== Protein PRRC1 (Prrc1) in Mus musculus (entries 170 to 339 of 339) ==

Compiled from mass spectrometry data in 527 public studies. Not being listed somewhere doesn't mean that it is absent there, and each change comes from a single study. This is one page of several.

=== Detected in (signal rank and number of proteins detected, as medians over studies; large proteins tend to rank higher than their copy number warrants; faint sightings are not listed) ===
- pluripotent stem cells  #2900 of 7000 (1 study)
- intestinal organoids  #2600 of 5300 (2 studies, 2500 to 2600)
- blood basophils  #2100 of 3700 (1 study)
- hepatoma cells  #3300 of 8600 (1 study)
- spleen T cells  #2000 of 3300 (1 study)
- alveolar type 2 cells  #2200 of 3700 (1 study)
- gastrocnemius muscle  #2400 of 4700 (2 studies, 2400 to 2500)
- neural retina  #2800 of 6200 (2 studies, 2400 to 3300)
- AML12 cells  #2700 of 5800 (2 studies, 2500 to 3000)
- J774A.1 cells  #2800 of 5900 (1 study)
- preCFU-E bone marrow progenitors  #2400 of 4400 (1 study)
- round spermatids  #2900 of 6100 (2 studies, 2700 to 3100)
- brown adipose tissue  #2500 of 4700 (8 studies, middle half 2000 to 2800)
- T-cell blasts  #2400 of 4100 (1 study)
- cultured hippocampal neurons  #2500 of 4400 (1 study)
- cortical GFP-negative cells  #2500 of 4700 (1 study)
- embryonic stem cells  #2900 of 6200 (12 studies, middle half 2400 to 3300)
- retinal progenitor cells  #2600 of 4700 (1 study)
- mIMCD-3 cells  #2600 of 5100 (2 studies, 2100 to 3200)
- posterior presomitic mesoderm  #3200 of 7400 (1 study)
- muscle stem cells  #2900 of 5900 (2 studies, 2500 to 3300)
- podocytes  #2800 of 5500 (2 studies, 2300 to 3300)
- CD4+ T cells  #3100 of 6600 (6 studies, 2100 to 4400)
- inhibitory forebrain neurons  #2300 of 3800 (1 study)
- full-grown oocytes  #2500 of 4200 (1 study)
- bEnd.3 cells  #2800 of 5300 (2 studies, 2600 to 2900)
- head  #2900 of 5800 (1 study)
- blood myeloid cells  #2900 of 6000 (1 study)
- right atrium  #2800 of 5500 (2 studies, 2800 to 2900)
- embryonic cerebral cortex  #3000 of 6200 (2 studies, 2600 to 3400)
- oocytes  #2600 of 4700 (2 studies, 2000 to 3300)
- hematopoietic stem cells  #2700 of 5100 (2 studies, 870 to 4600)
- quadriceps muscle  #2600 of 4700 (2 studies, 2600 to 2700)
- heart  #2700 of 4900 (12 studies, middle half 2400 to 3000)
- small cell lung cancer cells  #2900 of 5700 (1 study)
- liver sinusoidal endothelial cells  #3200 of 6500 (1 study)
- cortical cultures  #2600 of 4200 (1 study)
- bone marrow inflammatory monocytes  #3200 of 6700 (1 study)
- KPK cells  #2400 of 3700 (1 study)
- colon (Mus musculus with Citrobacter rodentium)  #2700 of 4700 (1 study)
- retina  #3300 of 6700 (4 studies, 3100 to 3300)
- cortical cultures (Mus musculus with Human alphaherpesvirus 1)  #2500 of 4100 (1 study)
- Neuro-2a cells  #3400 of 7200 (2 studies, 2800 to 4100)
- LM3 cells  #3100 of 5800 (1 study)
- prefrontal cortex  #3200 of 6300 (2 studies, 2800 to 3700)
- brain  #3200 of 6000 (24 studies, middle half 2200 to 4000)
- glomerular endothelial cells  #2600 of 4000 (1 study)
- cerebellum  #3300 of 6300 (6 studies, 1900 to 3700)
- activated splenocytes  #2900 of 5000 (1 study)
- tendon  #2500 of 3600 (1 study)
- cortical neurons (Mus musculus with West Nile virus)  #2900 of 4800 (1 study)
- alveolar macrophages  #2600 of 4000 (1 study)
- CLU177 cells  #2700 of 4100 (1 study)
- bone marrow pro/pre-B cells  #2700 of 4200 (1 study)
- neural stem cells  #2700 of 4000 (3 studies, 2100 to 2900)
- left ventricle  #2900 of 4800 (2 studies, 2800 to 3000)
- hippocampus  #3300 of 6200 (14 studies, middle half 2800 to 4000)
- Th2 cells  #3600 of 7200 (2 studies, 3300 to 3800)
- reprogrammed hepatocytes  #2600 of 3800 (1 study)
- preMegE bone marrow progenitors  #2700 of 4200 (1 study)
- pancreatic cancer cells  #3600 of 7100 (1 study)
- MutuDC cells  #3400 of 6400 (1 study)
- embryo  #3200 of 5700 (1 study)
- nucleus accumbens  #3100 of 5400 (1 study)
- naive CD8+ T cells  #2900 of 4300 (1 study)
- right ventricle  #3100 of 4900 (2 studies, 2900 to 3200)
- cortex  #3600 of 6700 (1 study)
- small intestine epithelium  #3200 of 4900 (1 study)
- MH22a cells  #3700 of 6300 (1 study)
- lymph node T cells  #4000 of 7000 (1 study)
- hypothalamus  #3900 of 6700 (4 studies, 3300 to 4100)
- cerebral cortex  #4100 of 6900 (6 studies, 2700 to 4400)
- thalamus  #4700 of 8800 (1 study)
- CGR8 cells  #3900 of 6000 (1 study)
- gastruloids  #3800 of 5500 (1 study)
- hippocampal neurons  #4600 of 7300 (2 studies, 4400 to 4700)
- splenic red pulp macrophages  #4400 of 6400 (1 study)
- striatum  #5100 of 8300 (2 studies, 4400 to 5800)
- kidney glomerulus  #5300 of 8800 (1 study)
- mammary xenograft tumor (Homo sapiens with Mus musculus)  #5600 of 8300 (1 study)

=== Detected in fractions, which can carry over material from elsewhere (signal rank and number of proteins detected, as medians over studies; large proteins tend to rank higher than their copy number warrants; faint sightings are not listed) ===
- Engelbreth-Holm-Swarm sarcoma, extracellular matrix  #110 of 1600 (1 study)
- Matrigel, extracellular matrix  #72 of 460 (1 study)
- embryonic fibroblasts, cytoplasm  #410 of 2000 (1 study)
- embryonic fibroblasts, membranes  #660 of 3700 (1 study)
- dental epithelium, nucleus  #530 of 2000 (1 study)
- bone marrow, cytoplasm  #1000 of 7300 (1 study)
- gonadal white adipocytes, culture medium  #1200 of 6900 (1 study)
- C2C12 cells, cytoplasm  #1600 of 6900 (1 study)
- brain microvessels, microvascular fragments  #1900 of 9100 (1 study)
- liver, cytoplasm  #1600 of 6600 (1 study)
- bone marrow, membranes  #2200 of 8500 (1 study)

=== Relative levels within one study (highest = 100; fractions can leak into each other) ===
- liver 100, kidney 65, brain 37
- liver 100, kidney 71, brain 37
- small intestine 100, large intestine 97, stomach 86, liver 66, down to brain 15
- paw skin 100, dorsal root ganglion 64, sciatic nerve 45, dorsal spinal cord 12
- fractions of neural stem cells: cytosol 100, whole 81, nucleus 28

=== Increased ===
- aorta segments of adult male Apoe-/- mice | angiotensin II infusion vs saline | 1.6× (n=48)
- aorta segments of adult male Ldlr-/- mice | angiotensin II infusion vs saline | 3.6× (n=48)
- whole aorta of Srf-floxed mice treated with tamoxifen | smooth muscle Srf knockout vs Cre-negative control | 1.6× (n=6)
- blastocysts from C57BL/6J female x PWK/PhJ male mice, cultured in vitro from 8-cell embryos vs full-grown oocytes of C57BL/6J female mice | blastocyst vs full-grown oocyte | quantified only in Blastocyst (n=2)
- sorted CD45-intermediate B220-intermediate IgM-negative pro- and pre-B cell precursors from bone marrow of mice | leukemia with heterozygous mutant IL7R vs control pro/pre-B cells | 1.9× (n=3)
- sorted CD45-intermediate B220-intermediate IgM-negative pro- and pre-B cell precursors from bone marrow of mice | leukemia with homozygous mutant IL7R vs control pro/pre-B cells | 1.9× (n=3)
- anti-CD3-activated CD8 T cells from spleens of OT-I/Cas9 mice, expanded in culture | AGN192403 vs vehicle | 1.6× (n=3)
- anti-CD3-activated CD8 T cells from spleens of OT-I/Cas9 mice, expanded in culture | Tmed10 knockout vs non-targeting control sgRNA | 1.8× (n=6)
- cochleae of male BALB/c mice vs cochleae of adult male BALB/c mice | neonatal vs normal-hearing adult | 3.5× (n=3)
- cultured mouse cells with wild-type ZNG1 | Beng50 vs untreated, wild-type cells | 1.6× (n=4)
- cultured mouse cells with mutant ZNG1 vs cultured mouse cells with wild-type ZNG1 | ZNG1 mutant vs wild type, both with Beng50 | 1.8× (n=4)
- 46C mouse embryonic stem cells | 2i + LIF medium vs serum + LIF medium | 2.5× (n=2)
- mouse EPP2 pancreatic cancer cells with doxycycline-induced Cas9 | Elp3 knockout vs control, both DMSO | 1.5× (n=5)
- heart tissue of mice | heterozygous Chchd10 mutant knock-in vs wild type | 1.4× (n=4)
- hearts of mice | AAV wild-type Rbm20 vs PBS, in wild-type mice | 1.4× (n=4)
- mini-gut organoids grown from mouse Lgr5+ intestinal stem cells in Matrigel | differentiated enterocyte-like state (Wnt inhibition with IWP-2) vs crypt-like state (Wnt stimulation with CHIR99021) | 1.9× (n=3)
- mini-gut organoids grown in Matrigel from mouse Lgr5+ intestinal stem cells | differentiated (Wnt inhibition, IWP-2) vs crypt-like (Wnt stimulation, CHIR99021) | 2× (n=3)
- Slc33a1 knockout KPK mouse lung cancer cells | Slc33a1 knockout with empty vector vs Slc33a1 cDNA add-back | 1.3× (n=3)
- livers of adult female mice after 24 h fasting | hepatocyte Tsc1 knockout with RagA GTP vs wild type | 1.4× (n=4)
- cytoplasmic fraction of livers from 3-month-old C57BL/6 mice | hepatocyte-specific Atg7 knockout vs control | 1.5×
- lung tissue of mice | bleomycin vs saline, in Vcan heterozygous mice | 1.7× (n=3)
- CD11b-positive microglia isolated from cerebrum of mice | APP NL-G-F knock-in vs wild type, 12 months old | 1.6× (n=3)
- oocyte-like cells (mini-oocytes) induced in culture from mouse embryonic stem cells vs fully grown oocytes collected from ovaries of mice | 4F mini-oocytes (day 21) vs in vivo fully grown oocytes | 4.4× (n=3)
- oocyte-like cells (mini-oocytes) induced in culture from mouse embryonic stem cells vs fully grown oocytes collected from ovaries of mice | 8F mini-oocytes (day 21) vs in vivo fully grown oocytes | 4.8× (n=3)
- mouse prostate cancer MPC3 cells | RNF185 shRNA knockdown vs empty pLKO vector control | quantified only in RNF185 knockdown (n=3)
- mouse NIH-3T3 fibroblasts | valinomycin vs vehicle | quantified only in Valinomycin (n=3)
- islets of Langerhans from young adult mice | beta-cell Atg7 knockout vs littermate control | 1.8× (n=3)
- right ventricle of adult mice | chronic hypoxia vs standard chow diet (normoxia) | 1.7× (n=4)
- superior mesenteric artery of 14-week-old mice | smooth muscle-specific LRP1 knockout vs wild type | 1.7× (n=4)

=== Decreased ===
- primary B cells from mouse lymph nodes, activated in culture | LPS + IL-4 stimulation vs naive | 1.5× (n=3)
- primary B cells from mouse lymph nodes | activated vs naive | 2.3× (n=3)
- B cells purified from lymph nodes of adult C57BL/6 mice | anti-IgM (40 h) vs naive | 1.8× (n=3)
- B cells purified from lymph nodes of adult C57BL/6 mice | anti-IgM + anti-CD40 (40 h) vs naive | 2× (n=3)
- B cells purified from lymph nodes of adult C57BL/6 mice | anti-IgM + anti-CD40 + IL-4 (40 h) vs naive | 1.5× (n=3)
- brain of C57BL/6J mice | 4 weeks vs 1 week of age | 1.5× (n=9)
- mouse embryonic fibroblasts and early iPSC colonies during reprogramming with Yamanaka factors | CYLD-deficient vs wild-type, day 4 of reprogramming | 1.7× (n=3)
- mouse embryonic fibroblasts and early iPSC colonies during reprogramming with Yamanaka factors | day 3 vs day 0 of reprogramming, wild-type | 1.9× (n=3)
- mouse embryonic stem cells (E14TG2a) differentiated towards epiblast-like cells | 48 h of epiblast-like cell induction vs untreated | 2.2× (n=4)
- mouse embryonic stem cells (E14TG2a) differentiated towards epiblast-like cells | 72 h of epiblast-like cell induction vs untreated | 2.4× (n=4)
- mouse E14Tg2a embryonic stem cells | serum/LIF steady state vs 2iL ground state | 4.3× (n=3)
- mouse E14Tg2a embryonic stem cells | epiblast-like stem cells (72 h) vs 2iL ground state | 3.9× (n=3)
- mouse E14Tg2a embryonic stem cells | 2iL to serum/LIF for 1 day vs 2iL | 1.9× (n=3)
- mouse E14Tg2a embryonic stem cells | 2iL to serum/LIF for 3 days vs 2iL | 4.6× (n=3)
- mouse E14Tg2a embryonic stem cells | 2iL to serum/LIF for 7 days vs 2iL | 3.8× (n=3)
- epiblast-like cells differentiated for 48 h from mouse J1 embryonic stem cells vs naive mouse J1 embryonic stem cells cultured in 2i/LIF | epiblast-like cells (48 h differentiation) vs naive embryonic stem cells, both wild type | 1.9× (n=3)
- immortalised bone marrow-derived macrophages (iBMDM) from mice, control sgRNA | LPS (6 h) vs untreated | 1.7× (n=4)
- immortalised bone marrow-derived macrophages (iBMDM) from mice, control sgRNA | LPS (12 h) vs untreated | 1.5× (n=4)
- immortalized mouse macrophages (wild type) | LPS (6 h) vs untreated | 1.6× (n=3)
- mouse kidney medullary (KM) cells | ethanol vs untreated, in wild-type cells | quantified only in WT untreated (n=3)
- mouse oocytes and preimplantation embryos | late 1-cell embryo vs MII oocyte | quantified only in MII oocyte (n=3)
- liver of mice | liver-specific Lonp1 knockout vs wild type | 1.6× (n=3)
- matrix vesicles isolated from extracellular matrix of MC3T3-E1 mouse osteoblast cultures | day 21 vs day 7 of osteogenic differentiation | 1.8× (n=3)
- mouse embryonic fibroblast (MEF) cells | osmotic stress (sucrose 450 mosm/L, 24 h) vs control medium, both mock transfected | 2.6× (n=5)
- mouse NIH-3T3 fibroblasts | valinomycin with oleic acid vs valinomycin alone | quantified only in Valinomycin (n=3)
- mouse NIH/3T3 fibroblasts | cycloheximide vs control | 1.5× (n=4)
- oocytes isolated from mouse ovaries | postnatal day 5 vs day 2 | 2.4× (n=6)

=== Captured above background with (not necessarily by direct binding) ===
- lysosome immunoprecipitates from liver of adult mice | LysoTag (L+) lysosome IP vs control (L-) IP | 35× (n=3)

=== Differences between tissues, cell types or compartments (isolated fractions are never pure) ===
- Mus musculus | isolated brain endothelial cells vs full brain tissue | 2.7× higher (n=4)
- Mus musculus | cerebellum vs frontal cortex | 1.7× higher (n=8)
- Mus musculus | GFP-positive interneurons vs GFP-negative cells, both sham | 1.5× higher (n=6)
- Mus musculus | distal vs proximal colon epithelium | 1.9× lower (n=4)
- Mus musculus | dorsal spinal cord vs dorsal root ganglia | 5.3× lower (n=6)
- Mus musculus | kidney vs brain | 1.7× higher (n=2)
- Mus musculus | kidney vs brain | 1.9× higher (n=2)
- Mus musculus | Lgr5-high cells vs Lgr5-low cells | 1.6× lower (n=12)
- Mus musculus | liver vs brain | 2.7× higher (n=2)
- Mus musculus nuclear extract | lung vs liver, ZT10 | 2.4× lower (n=3)
- mouse neural stem cells | nucleus vs whole cell input | 2.9× lower (n=4)
- mouse neural stem cells | nucleus vs cytosol | 3.6× lower (n=4)
- Mus musculus | sorted mast cells vs total peritoneal exudate cells | 1.9× higher (n=6)
- Mus musculus T-cell blasts | TIS vs parental cell lysate | quantified only in CD8 T cells (n=3)
- Mus musculus T-cell blasts | exosomes vs parental cell lysate | 1.8× lower (n=3)
- Mus musculus | thymus vs spleen | 2.9× lower (n=3)